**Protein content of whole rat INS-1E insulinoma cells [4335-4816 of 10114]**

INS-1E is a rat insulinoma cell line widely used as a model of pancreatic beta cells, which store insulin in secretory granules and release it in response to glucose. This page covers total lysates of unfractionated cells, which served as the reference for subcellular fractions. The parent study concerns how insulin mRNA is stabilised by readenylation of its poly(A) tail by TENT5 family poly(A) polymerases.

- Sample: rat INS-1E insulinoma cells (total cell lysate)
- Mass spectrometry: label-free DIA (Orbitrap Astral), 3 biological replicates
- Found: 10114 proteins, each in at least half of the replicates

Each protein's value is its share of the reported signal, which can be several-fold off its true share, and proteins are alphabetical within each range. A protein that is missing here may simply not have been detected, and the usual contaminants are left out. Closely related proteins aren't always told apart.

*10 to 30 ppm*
RIKEN cDNA 2510039O18 gene like (2510039O18Rikl); SH3 domain-binding glutamic acid-rich-like protein 1 (A0ABK0LCT6); P-type phospholipid transporter (Abca1); Alpha/beta hydrolase domain-containing protein 17C (Abhd17c); Acyl-CoA binding domain containing 4 (Acbd4); Acyl-CoA-binding domain-containing protein 5 (Acbd5); Acyl-coenzyme A oxidase (Acox3); Acid phosphatase 6, lysophosphatidic (Acp6); Acyl-CoA synthetase family member 3 (Acsf3); Alpha-2A adrenergic receptor (Adra2a); ALF transcription elongation factor 4 (Aff4); Protein argonaute-1 (Ago1); A-kinase anchoring protein 17A (Akap17a); Aldehyde dehydrogenase 1A1 (Aldh1a1); Alpha-1,3-glucosyltransferase (Alg8); Activating molecule in BECN1-regulated autophagy protein 1 (Ambra1).
AMMECR1 like (Ammecr1l); AP complex subunit beta (Ap4b1); Amyloid-beta A4 precursor protein-binding family A member 1 (Apba1); Methylthioribulose-1-phosphate dehydratase (Apip); ARB2 cotranscriptional regulator A (Arb2a); ADP-ribosylation factor-related protein 1 (Arfrp1); Rho GTPase-activating protein 18 (Arhgap18); Rho GTPase-activating protein 5 (Arhgap5); Rho/Rac guanine nucleotide exchange factor 18 (Arhgef18); Rho guanine nucleotide exchange factor 40 (Arhgef40); AT-rich interactive domain-containing protein 2 (Arid2); AT-rich interaction domain 4B (Arid4b); cAMP-regulated phosphoprotein 19 (Arpp19); ArfGAP with SH3 domain, ankyrin repeat and PH domain 2 (Asap2); Acetylserotonin O-methyltransferase-like (Asmtl); Asparagine synthetase domain-containing protein 1 (Asnsd1).
Activating transcription factor 6 beta (Atf6b); Autophagy related 2A (Atg2a); Autophagy related 2B (Atg2b); Phospholipid-transporting ATPase (Atp11a); Plasma membrane calcium-transporting ATPase 4 (Atp2b4); Serine/threonine-protein kinase ATR (Atr); Beta-1,4-galactosyltransferase (B4galt5); Beta-1,4-glucuronyltransferase 1 (B4gat1); Bromodomain adjacent to zinc finger domain, 2B (Baz2b); Apoptosis regulator Bcl-2 (Bcl2); BEN domain containing 7 (Bend7); UPF0696 protein C11orf68 homolog (Bles03); Basic helix-loop-helix ARNT-like protein 1 (Bmal1); Polycomb complex protein BMI-1 (Bmi1); Metalloendopeptidase (Bmp1); Bromodomain PHD finger transcription factor (Bptf).
Bromodomain-containing protein 9 (Brd9); BUB1 mitotic checkpoint serine/threonine kinase B (Bub1b); Glycoprotein-N-acetylgalactosamine 3-beta-galactosyltransferase 1 (C1galt1); Similar to human chromosome 11 open reading frame 98 (C1h11orf98); Similar to human chromosome 6 open reading frame 136 (C20h6orf136); Similar to human chromosome 9 open reading frame 78 (C3h9orf78); calcium/calmodulin-dependent protein kinase (Camk2d); CaM kinase-like vesicle-associated protein (Camkv); cysteine--tRNA ligase (Cars2); Protein CASC3 (Casc3); Coiled-coil domain containing 137 (Ccdc137); Coiled-coil domain-containing protein 167 (Ccdc167); Ccdc186 (Ccdc186); Coiled-coil domain-containing protein 91 (Ccdc91); Cyclin-C (Ccnc); Cell division cycle-associated 7-like protein (Cdca7l).
Cyclin-dependent kinase 12 (Cdk12); Cyclin-dependent kinase 7 (Cdk7); CDKN2A-interacting protein (Cdkn2aip); Centromere protein Q (Cenpq); Centrosomal protein 131 (Cep131); Centrosomal protein of 78 kDa (Cep78); Cofilin 2 (Cfl2); Chromodomain-helicase-DNA-binding protein 7 (Chd7); Charged multivesicular body protein 2B (Chmp2b); Calcineurin B homologous protein 1 (Chp1); Hexosyltransferase (Chpf2); Polyribonucleotide 5'-hydroxyl-kinase Clp1 (Clp1); Canopy FGF signaling regulator 4 (Cnpy4); Contactin-1 (Cntn1); Conserved oligomeric Golgi complex subunit 1 (Cog1); Conserved oligomeric Golgi complex subunit 3 (Cog3).
Conserved oligomeric Golgi complex subunit 4 (Cog4); Conserved oligomeric Golgi complex subunit 5 (Cog5); COMM domain-containing protein 5 (Commd5); Coronin (Coro2b); Cytochrome c oxidase assembly protein COX16 homolog, mitochondrial (Cox16); Cytoplasmic polyadenylation element binding protein 2 (Cpeb2); Serine/threonine-protein phosphatase CPPED1 (Cpped1); histone acetyltransferase (Crebbp); non-specific serine/threonine protein kinase (Csnk1g1); Cystatin-C (Cst3); Cap binding complex dependent translation initiation factor (Ctif); CTTNBP2 N-terminal like (Cttnbp2nl); Copper homeostasis protein cutC homolog (Cutc); Spliceosome-associated protein CWC15 homolog (Cwc15); Pre-mRNA-splicing factor CWC22 homolog (Cwc22); CWC25 spliceosome-associated protein homolog (Cwc25).
Dachshund family transcription factor 1 (Dach1); DNA damage inducible 1 homolog 2 (Ddi2); Probable ATP-dependent RNA helicase DDX20 (Ddx20); Probable ATP-dependent RNA helicase DDX52 (Ddx52); DENN domain containing 5B (Dennd5b); Derlin (Derl2); Diacylglycerol kinase (Dgkd); Dehydrogenase/reductase 13 (Dhrs13); 2-oxoadipate dehydrogenase complex component E1 (Dhtkd1); Distal membrane-arm assembly complex protein 2 (Dmac2); DnaJ homolog subfamily C member 25 (Dnajc25); Dynein light chain (Dnal4); Dedicator of cytokinesis protein 4 (Dock4); 2-(3-amino-3-carboxypropyl)histidine synthase subunit 2 (Dph2); Dolichol-phosphate mannosyltransferase subunit 3 (Dpm3); Desmocollin 2 (Dsc2).
Dystrobrevin (Dtna); E3 ubiquitin-protein ligase (Dtx3l); Nondiscriminating glutamyl-tRNA synthetase EARS2, mitochondrial (Ears2); EBNA1 binding protein 2 (Ebna1bp2); 3-beta-hydroxysteroid-Delta(8),Delta(7)-isomerase (Ebp); Evolutionarily conserved signaling intermediate in Toll pathway, mitochondrial (Ecsit); alpha-1,2-Mannosidase (Edem3); EF-hand domain-containing protein D2 (Efhd2); Ephrin-B1 (Efnb1); Very long chain fatty acid elongase 6 (Elovl6); Embigin (Emb); Echinoderm microtubule-associated protein-like 3 (Eml3); Ectonucleoside triphosphate diphosphohydrolase 5 (Entpd5); Endosomal transmembrane epsin interactor 2 (Entrep2); E1A-binding protein p400 (Ep400); DNA 5'-3' helicase (Ercc2).
3'-5' exoribonuclease 1 (Eri1); Persulfide dioxygenase ETHE1, mitochondrial (Ethe1); ethanolamine kinase (Etnk1); Exocyst complex component (Exoc6b); Exosome complex component 10 (Exosc10); Exosome complex component RRP4 (Exosc2); Exosome complex component RRP41 (Exosc4); Exosome complex component MTR3 (Exosc6); Ribosomal RNA-processing protein 42 (Exosc7); FA core complex associated protein 100 (Faap100); FAM20B, glycosaminoglycan xylosylkinase (Fam20b); Protein FAM210A (Fam210a); Protein FAM32A (Fam32a); F-box/LRR-repeat protein 16 (Fbxl16); FHF complex subunit HOOK-interacting protein 1B (Fhip1b); Formin homology 2 domain containing 3 (Fhod3).
Fat storage-inducing transmembrane protein 2 (Fitm2); Protein farnesyltransferase subunit beta (Fntb); Forkhead box protein K1 (Foxk1); FAD-dependent oxidoreductase domain-containing protein 1 (Foxred1); FAD-dependent oxidoreductase domain containing 2 (Foxred2); GDP-fucose protein O-fucosyltransferase 4 (Fut11); N-acetylgalactosamine-6-sulfatase (Galns); Glutamyl-tRNA(Gln) amidotransferase subunit B, mitochondrial (Gatb); Gem (nuclear organelle) associated protein 4 (Gemin4); Gametogenetin-binding protein 2 (Ggnbp2); Glycerol kinase (Gk); Guanine nucleotide-binding protein G(i) subunit alpha-1 (Gnai1); Guanine nucleotide-binding protein G(I)/G(S)/G(O) subunit gamma-5 (Gng5); Golgi membrane protein 1 (Golm1); Golgi reassembly-stacking protein 1 (Gorasp1); G patch domain-containing protein 11 (Gpatch11).
G-patch domain and KOW motifs-containing protein (Gpkow); Protein GPR108 (Gpr108); G-protein coupled receptor family C group 5 member C (Gprc5c); G protein-coupled receptor kinase (Grk6); Glutathione synthetase (Gss); GTP binding elongation factor GUF1 (Guf1); Very-long-chain (3R)-3-hydroxyacyl-CoA dehydratase (Hacd2); Histone deacetylase (Hdac5); Hexosaminidase D (Hexd); Hypoxia inducible factor 1 subunit alpha inhibitor (Hif1an); HIG1 hypoxia inducible domain family, member 2A (Higd2a); High mobility group protein 20A (Hmg20a); 3-hydroxy-3-methylglutaryl-coenzyme A reductase (Hmgcr); Hook microtubule-tethering protein 3 (Hook3); Inactive hydroxysteroid dehydrogenase-like protein 1 (Hsdl1); Huntingtin (Htt).
Hyccin PI4KA lipid kinase complex subunit 1 (Hycc1); Interactor of little elongation complex ELL subunit 1 (Ice1); Intermediate filament family orphan 2 (Iffo2); NF-kappa-B essential modulator (Ikbkg); Inositol polyphosphate-4-phosphatase type I A (Inpp4a); Phosphatidylinositol 4,5-bisphosphate 5-phosphatase A (Inpp5j); Integrator complex subunit 15 (Ints15); Ubiquitin-like protein ISG15 (Isg15); Insulin gene enhancer protein ISL-1 (Isl1); E3 ubiquitin-protein ligase (Itch); Inositol 1,4,5-trisphosphate receptor (Itpr1); Janus kinase and microtubule-interacting protein 1 (Jakmip1); Junction mediating and regulatory protein, p53 cofactor (Jmy); KAT8 regulatory NSL complex subunit 1 (Kansl1); E3 ubiquitin-protein ligase KCMF1 (Kcmf1); Lysine-specific demethylase 4A (Kdm4a).
[histone H3]-trimethyl-L-lysine(4) demethylase (Kdm5c); KIAA0930 homolog (Kiaa0930); Kinesin-like protein (Kifc3); Kelch-like protein 22 (Klhl22); Kelch-like protein 24 (Klhl24); Kelch-like protein 25 (Klhl25); Kelch-like family member 9 (Klhl9); Kinetochore scaffold 1 (Knl1); Small kinetochore-associated protein (Knstrn); Importin subunit alpha-5 (Kpna1); KRR1 small subunit processome component (Krr1); Keratin, type II cytoskeletal 7 (Krt7); Protein KTI12 homolog (Kti12); L-2-hydroxyglutarate dehydrogenase, mitochondrial (L2hgdh); Late endosomal/lysosomal adaptor, MAPK and MTOR activator 2 (Lamtor2); Ragulator complex protein LAMTOR4 (Lamtor4).
Lipid droplet-associated hydrolase (Ldah); LIM domain binding 1 (Ldb1); LETM1 domain containing 1 (Letmd1); Galectin-2 (Lgals2); LIM domain containing 2 (Limd2); Endoplasmic reticulum junction formation protein lunapark (Lnpk); RING1 and YY1 binding protein (LOC120102351); Lipoma-preferred partner homolog (Lpp); Leucine rich repeats and calponin homology domain containing 3 (Lrch3); Leucine rich repeats and calponin homology domain containing 4 (Lrch4); Leucine-rich repeat-containing protein 4B (Lrrc4b); Large subunit GTPase 1 homolog (Lsg1); Leucine zipper transcription factor-like protein 1 (Lztfl1); Leucine zipper putative tumor suppressor 2 (Lzts2); Membrane-associated guanylate kinase, WW and PDZ domain-containing protein 3 (Magi3); Mastermind-like transcriptional coactivator 3 (Maml3).
Mitogen-activated protein kinase kinase kinase 20 (Map3k20); Mitogen-activated protein kinase kinase kinase 4 (Map3k4); Microtubule-associated protein 9 (Map9); Meiosis regulator and mRNA stability factor 1 (Marf1); MAU2 chromatid cohesion factor homolog (Mau2); Muscleblind-like protein 1 (Mbnl1); Malonyl-CoA-acyl carrier protein transacylase (Mcat); MCF.2 cell line derived transforming sequence-like (Mcf2l); Germinal-center associated nuclear protein (Mcm3ap); Mucolipin TRP cation channel 1 (Mcoln1); MTOR-associated protein MEAK7 (Meak7); Mediator of RNA polymerase II transcription subunit 16 (Med16); Methyltransferase 9, His-X-His N1(pi)-histidine (Mettl9); Lysosomal dipeptide transporter MFSD1 (Mfsd1); alpha-1,6-mannosyl-glycoprotein 6-beta-N-acetylglucosaminyltransferase (Mgat5b); Monoglyceride lipase (Mgll).
MIF4G domain-containing protein (Mif4gd); Meiosis regulator for oocyte development (Mios); MLLT1, super elongation complex subunit (Mllt1); Metabolism of cobalamin associated A (Mmaa); Corrinoid adenosyltransferase MMAB (Mmab); Molybdopterin synthase catalytic subunit (Mocs2); Vacuolar fusion protein MON1 homolog (Mon1b); M-phase phosphoprotein 8 (Mphosph8); Large ribosomal subunit protein bL35m (Mrpl35); Large ribosomal subunit protein mL42 (Mrpl42); Large ribosomal subunit protein mL51 (Mrpl51); Small ribosomal subunit protein uS12m (Mrps12); Mitochondrial ribosomal protein S30 (Mrps30); Mitochondrial amidoxime reducing component 2 (Mtarc2); Transcription termination factor 2, mitochondrial (Mterf2); Mitochondrial fission regulator 1-like (Mtfr1l).
5-formyltetrahydrofolate cyclo-ligase (Mthfs); phosphatidylinositol-3,5-bisphosphate 3-phosphatase (Mtmr1); Phosphatidylinositol-3,5-bisphosphate 3-phosphatase MTMR3 (Mtmr3); Unconventional myosin-Ic (Myo1c); Myosin IXb (Myo9b); Mitotic spindle organizing protein 2B (Mzt2b); SOSS complex subunit B1 (Nabp2); Nucleus accumbens-associated protein 1 (Nacc1); Nucleus accumbens-associated protein 2 (Nacc2); Non-SMC condensin II complex, subunit G2 (Ncapg2); NCBP2 antisense 2 (head to head) (Ncbp2as2); Lasp-2 (Nebl); Nectin cell adhesion molecule 3 (Nectin3); Serine/threonine-protein kinase Nek7 (Nek7); Ribosome quality control complex subunit NEMF (Nemf); Signal transducer and activator of transcription (Nemp1).
Neurofibromin (Nf1); Nuclear factor of activated T-cells 1 (Nfatc1); Nuclear factor NF-kappa-B p105 subunit (Nfkb1); Nuclear transcription factor Y subunit alpha (Nfya); NHL repeat containing 3 (Nhlrc3); NIF3-like protein 1 (Nif3l1); 60S ribosomal export protein NMD3 (Nmd3); RNA-binding protein NOB1 (Nob1); Nocturnin (Noct); Polynucleotide 5'-hydroxyl-kinase NOL9 (Nol9); NOP14 nucleolar protein (Nop14); Ribosome biogenesis protein NOP53 (Nop53); Nucleolar protein 56 (Nop56); Neuronal pentraxin-1 (Nptx1); Nuclear receptor 2C2-associated protein (Nr2c2ap); Neurensin 1 (Nrsn1).
Ribosome biogenesis protein NSA2 homolog (Nsa2); E3 SUMO-protein ligase NSE2 (Nsmce2); Nuclear speckle splicing regulatory protein 1 (Nsrp1); Nucleoside-triphosphatase, cancer-related (Ntpcr); Nucleoredoxin (Nxn); Inositol polyphosphate 5-phosphatase OCRL (Ocrl); Outer mitochondrial membrane lipid metabolism regulator OPA3 (Opa3); Oxysterol-binding protein (Osbpl2); Protein OSCP1 (Oscp1); Platelet-activating factor acetylhydrolase 2, cytoplasmic (Pafah2); Presenilin-associated rhomboid-like protein, mitochondrial (Parl); POZ (BTB) and AT hook containing zinc finger 1 (Patz1); Pre-mRNA cleavage complex 2 protein Pcf11 (Pcf11); Protein piccolo (Pclo); Proprotein convertase subtilisin/kexin type 7 (Pcsk7); Platelet-derived growth factor receptor-like protein (Pdgfrl).
p53 and DNA damage-regulated protein 1 (Pdrg1); PDZ domain-containing protein 8 (Pdzd8); Peroxisomal biogenesis factor 3 (Pex3); Phosphoglucomutase 2-like 1 (Pgm2l1); Phosphatase and actin regulator (Phactr1); Phagosome assembly factor 1 (Phaf1); GPI-anchor transamidase component PIGU (Pigu); Glucosaminyl-phosphatidylinositol-acyltransferase PIGW (Pigw); GPI alpha-1,4-mannosyltransferase I, stabilizing subunit (Pigx); Phosphatidylinositol 4-phosphate 3-kinase C2 domain-containing subunit alpha (Pik3c2a); Phosphatidylinositol 3-kinase catalytic subunit type 3 (Pik3c3); Pyridoxal phosphate homeostasis protein (Plpbp); Pyridoxine-5'-phosphate oxidase (Pnpo); DNA-directed RNA polymerase II subunit RPB7 (Polr2g); DNA-directed RNA polymerases I, II, and III subunit RPABC3 (Polr2h); Nuclear envelope pore membrane protein POM 121 (Pom121).
Protein O-linked-mannose beta-1,2-N-acetylglucosaminyltransferase 1 (Pomgnt1); Ribonuclease P protein subunit p29 (Pop4); Peptidylprolyl isomerase like 2 (Ppil2); Inositol hexakisphosphate and diphosphoinositol-pentakisphosphate kinase (Ppip5k1); Protein phosphatase 1H (Ppm1h); Protein phosphatase 2, regulatory subunit B'', alpha (Ppp2r3a); Serine/threonine-protein phosphatase 2B catalytic subunit beta isoform (Ppp3cb); Serine/threonine-protein phosphatase 4 regulatory subunit 1 (Ppp4r1); Lysosomal thioesterase PPT2 (Ppt2); Proline rich mitotic checkpoint control factor (Prcc); Proteasome subunit beta type-8 (Psmb8); Tyrosine-protein phosphatase non-receptor type 13 (Ptpn13); Purine-rich element binding protein G (Purg); Paxillin (Pxn); Rab11 family-interacting protein 3 (Rab11fip3); Ras-related protein Rab-23 (Rab23).
RAB30, member RAS onco family (Rab30); Rab9 effector protein with kelch motifs (Rabepk); Ral GTPase activating protein catalytic subunit alpha 1 (Ralgapa1); Ras-related protein Rap-2b (Rap2b); RB binding protein 6, ubiquitin ligase (Rbbp6); RNA-binding motif protein, X-linked 2 (Rbmx2); RING finger and CHY zinc finger domain-containing protein 1 (Rchy1); RALBP1 associated Eps domain containing 1 (Reps1); RNA exonuclease 4 (Rexo4); Synembryn (Ric8b); Telomere-associated protein RIF1 (Rif1); RILP-like protein 1 (Rilpl1); Serine/threonine-protein kinase RIO1 (Riok1); Required for meiotic nuclear division 5 homolog A (Rmnd5a); Ribonuclease P protein subunit p25-like protein (Rpp25l); Ribonuclease P/MRP subunit p38 (Rpp38).
Active regulator of SIRT1 (Rps19bp1); RAS related 2 (Rras2); Round spermatid basic protein 1-like (Rsbn1l); Deoxynucleoside triphosphate triphosphohydrolase SAMHD1 (Samhd1); Protein SCAI (Scai); Scavenger receptor class F, member 2 (Scarf2); Synthesis of cytochrome C oxidase 1 (Sco1); Secernin-2 (Scrn2); Protein transport protein SEC23 (Sec23a); Semaphorin 4B (Sema4b); Semaphorin-4F (Sema4f); SUMO specific peptidase 1 (Senp1); Sentrin-specific protease 2 (Senp2); SET binding protein 1 (Setbp1); Splicing factor 3B subunit 5 (Sf3b5); SAGA-associated factor 29 (Sgf29).
SHC-transforming protein 1 (Shc1); Solute carrier family 25 member 16 (Slc25a16); Mitochondrial nicotinamide adenine dinucleotide transporter SLC25A51 (Slc25a51); long-chain-fatty-acid--CoA ligase (Slc27a1); Zinc transporter (Slc30a5); Sodium-coupled neutral amino acid transporter 7 (Slc38a7); Zinc transporter SLC39A7 (Slc39a7); Sodium- and chloride-dependent creatine transporter 1 (Slc6a8); Slit homolog 1 protein (Slit1); Structural maintenance of chromosomes protein (Smc1b); Structural maintenance of chromosomes protein 6 (Smc6); Structural maintenance of chromosomes flexible hinge domain containing 1 (Smchd1); HECT-type E3 ubiquitin transferase (Smurf2); Protein-lysine N-trimethyltransferase SMYD5 (Smyd5); SNARE-associated protein Snapin (Snapin); Smad nuclear interacting protein 1 (Snip1).
NHP2-like protein 1 (Snu13l1); Sorting nexin-15 (Snx15); Sorting nexin-17 (Snx17); SOS Ras/Rho guanine nucleotide exchange factor 2 (Sos2); Transcription factor Sp1 (Sp1); Sp110 nuclear body protein (Sp110); Kinetochore protein Spc24 (Spc24); Protein SPT2 homolog (Spty2d1); STAM binding protein-like 1 (Stambpl1); Signal transducer and activator of transcription (Stat2); STING ER exit protein (Steep1); Syntaxin-6 (Stx6); SDS3 homolog, SIN3A corepressor complex component (Suds3); Suppressor of fused homolog (Sufu); Formylglycine-generating enzyme (Sumf1); Synapsin-2 (Syn2).
Protein SYS1 homolog (Sys1); Transcription initiation factor TFIID subunit 6 (Taf6); non-specific serine/threonine protein kinase (Taok2); TBC1 domain family, member 22a (Tbc1d22a); TBC1 domain family member 24 (Tbc1d24); Tyrosyl-DNA phosphodiesterase 2 (Tdp2); Tudor domain-containing protein 3 (Tdrd3); Tectonin beta-propeller repeat-containing protein 1 (Tecpr1); Testis expressed 54 (Tex54); rRNA adenine N(6)-methyltransferase (Tfb1m); Transcription factor CP2 (Tfcp2); Threonine synthase-like 1 (Thnsl1); Threonine synthase-like 2 (Thnsl2); TLE family member 5 (Tle5); Translation machinery-associated protein 16 (Tma16); Transmembrane emp24 domain-containing protein 5 (Tmed5).
Protein kish (Tmem167b); Transmembrane protein 201 (Tmem201); Transmembrane protein 205 (Tmem205); Transmembrane protein 254 (Tmem254); Trimeric intracellular cation channel type A (Tmem38a); Transmembrane protein 63a (Tmem63a); Transmembrane protein 87B (Tmem87b); TMEM9 domain family, member B (Tmem9b); TOX high mobility group box family member 4 (Tox4); TNF receptor-associated factor (Traf3); Trafficking protein particle complex subunit 1 (Trappc1); Trafficking protein particle complex subunit 13 (Trappc13); Trafficking protein particle complex subunit 6B (Trappc6b); E3 ubiquitin-protein ligase TRIM21 (Trim21); Tripartite motif-containing 9 (Trim9); Triple functional domain protein (Trio).
Telomerase RNA component interacting RNase (Trir); Transient receptor potential cation channel, subfamily C, member 4 associated protein (Trpc4ap); TSC22 domain family protein 4 (Tsc22d4); Pre-rRNA-processing protein TSR2 homolog (Tsr2); Thioredoxin, mitochondrial (Txn2); Uveal autoantigen with coiled-coil domains and ankyrin repeats (Uaca); Ubiquitin-conjugating enzyme E2 C (Ube2c); E2 ubiquitin-conjugating enzyme (Ube2q1); Ubiquitin-like protein 3 (Ubl3); Upstream-binding protein 1 (Ubp1); Ubiquitin protein ligase E3 component n-recognin 7 (Ubr7); UBX domain-containing protein 7 (Ubxn7); E3 ubiquitin-protein ligase UHRF (Uhrf1); BRCA1-A complex subunit RAP80 (Uimc1); Malectin (Unc119b); URB2 ribosome biogenesis homolog (Urb2).
Vesicle transport protein USE1 (Use1); Ubiquitin carboxyl-terminal hydrolase (Usp13); UTP14A small subunit processome component (Utp14a); Vesicle-associated membrane protein 4 (Vamp4); Vascular endothelial zinc finger 1 (Vezf1); Very low-density lipoprotein receptor (Vldlr); Vacuolar ATPase assembly factor VMA21 (Vma21); Vacuolar protein sorting-associated protein 26C (Vps26c); Vacuolar protein sorting-associated protein 41 homolog (Vps41); Serine/threonine-protein kinase VRK3 (Vrk3); WASH complex subunit 3 (Washc3); WD repeat and coiled-coil-containing protein (Wdcp); WD repeat domain 33 (Wdr33); WD repeat domain 54 (Wdr54); WAS/WASL interacting protein family, member 2 (Wipf2); WIZ zinc finger (Wiz).
Serine/threonine-protein kinase WNK3 (Wnk3); Protein Wnt (Wnt4); DNA repair protein XRCC1 (Xrcc1); Xylosyltransferase 2 (Xylt2); Protein YIPF6 (Yipf6); Threonylcarbamoyl-AMP synthase (Yrdc); Zinc finger and BTB domain containing 2 (Zbtb2); Zinc finger and BTB domain-containing protein 7A (Zbtb7a); Zinc finger CCCH domain-containing protein 18 (Zc3h18); AN1-type zinc finger protein 6 (Zfand6); Zinc finger protein 330 (Zfp330); Zinc finger protein 37 (Zfp37); Zinc finger protein 385A (Zfp385a); Zinc finger protein 444 (Zfp444); 5'-3' DNA helicase ZGRF1 (Zgrf1); Zinc finger MYM-type containing 3 (Zmym3).
Zinc finger protein 24 (Znf24); Zinc finger, SWIM-type containing 8 (Zswim8).